**SPO14, Phospholipase D1, Saccharomyces cerevisiae**

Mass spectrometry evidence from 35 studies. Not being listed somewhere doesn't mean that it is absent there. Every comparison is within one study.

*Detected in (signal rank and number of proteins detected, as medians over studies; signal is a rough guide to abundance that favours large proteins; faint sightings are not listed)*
* cultured cells — no. 2100 of 3800 (23 studies, middle half 1700 to 2300)
* meiotic cells — no. 1700 of 2600 (1 study)

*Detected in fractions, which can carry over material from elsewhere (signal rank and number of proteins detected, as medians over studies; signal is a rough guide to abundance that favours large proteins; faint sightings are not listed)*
* cultured cells, 78,000 g pellet — no. 270 of 2800 (1 study)
* cultured cells, nucleus — no. 460 of 3400 (1 study)
* cultured cells, 6,000 g pellet — no. 580 of 4000 (1 study)
* cultured cells, 12,000 g pellet — no. 620 of 3600 (1 study)
* cultured cells, 1,000 g pellet — no. 640 of 3900 (1 study)
* cultured cells, 3,000 g pellet — no. 660 of 3900 (1 study)
* cultured cells, chromatin — no. 890 of 4300 (2 studies, 680 to 1100)
* cultured cells, mitochondria — no. 790 of 3000 (1 study)
* cultured cells, 24,000 g pellet — no. 1000 of 3400 (1 study)

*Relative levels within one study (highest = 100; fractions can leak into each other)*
* fractions of cultured cells: ER membranes, Rtn1 immunoisolation 100, crude membranes 56, carbonate-washed membranes 52, whole 32
* fractions of cultured cells: 78,000 g pellet 100, 6,000 g pellet 87, 3,000 g pellet 82, 1,000 g pellet 76, down to cytosol 18

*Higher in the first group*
* Saccharomyces cerevisiae chemostat cultures at dilution rate 0.2 per hour; nitrogen limitation (C/N 30) vs carbon limitation: 1.3× (n=2)

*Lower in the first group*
* mitochondria isolated from Saccharomyces cerevisiae YPH499 cells; 37 °C vs 23 °C in wild type: 3.3× (n=4)

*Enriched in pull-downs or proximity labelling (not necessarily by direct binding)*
* anti-GFP pull-downs from rapamycin-treated Saccharomyces cerevisiae cells; eGFP-Atg8 pull-down (wild-type Ede1) vs untagged control: 2.6× (n=4)
* TAP pull-downs from Saccharomyces cerevisiae BY4741 cells grown in YPD; Prp43-TAP pull-down vs untagged control pull-down: 3.3× (n=4)

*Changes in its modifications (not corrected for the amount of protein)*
* S121 phosphorylation (P36126): Saccharomyces cerevisiae wild-type cells grown in synthetic dextrose complete medium; nitrogen starvation vs exponential growth, wild type: 2.4× higher (n=6)
* S143 phosphorylation (P36126): Saccharomyces cerevisiae wild-type cells grown in synthetic dextrose complete medium; nitrogen starvation vs exponential growth, wild type: 3.9× higher (n=6)
* S144 phosphorylation (P36126): Saccharomyces cerevisiae wild-type cells grown in synthetic dextrose complete medium; nitrogen starvation vs exponential growth, wild type: 3.7× higher (n=6)
* S1461 phosphorylation (P36126): Saccharomyces cerevisiae cells grown in SD medium; 8 days of starvation vs exponential growth, both untreated: quantified only in exponential untreated (n=3)
* S1461 phosphorylation (P36126): Saccharomyces cerevisiae cells grown in SD medium; heat shock vs exponential growth, both untreated: 2.6× lower (n=3)
* S1461 phosphorylation (P36126): Saccharomyces cerevisiae BY4741 cells; starvation vs exponential growth: 1.8× lower (n=2)
* S179 phosphorylation (P36126): Saccharomyces cerevisiae wild-type cells grown in synthetic dextrose complete medium; nitrogen starvation vs exponential growth, wild type: 1.9× higher (n=6)
* S20 phosphorylation (P36126): Saccharomyces cerevisiae wild-type cells grown in synthetic dextrose complete medium; nitrogen starvation vs exponential growth, wild type: 2.2× higher (n=6)
* S265 phosphorylation (P36126): Saccharomyces cerevisiae wild-type cells grown in synthetic dextrose complete medium; nitrogen starvation vs exponential growth, wild type: 3.7× higher (n=6)
* S265 phosphorylation (P36126): Saccharomyces cerevisiae BY4741 cells; starvation vs exponential growth: quantified only in Exponential (n=2)
* S53 phosphorylation (P36126): Saccharomyces cerevisiae wild-type cells grown in synthetic dextrose complete medium; nitrogen starvation vs exponential growth, wild type: 1.6× higher (n=6)
* S83 phosphorylation (P36126): Saccharomyces cerevisiae wild-type cells grown in synthetic dextrose complete medium; nitrogen starvation vs exponential growth, wild type: 2.4× higher (n=6)
* S86 and/or S90 phosphorylation (P36126): Saccharomyces cerevisiae wild-type cells grown in synthetic dextrose complete medium; nitrogen starvation vs exponential growth, wild type: 1.6× higher (n=6)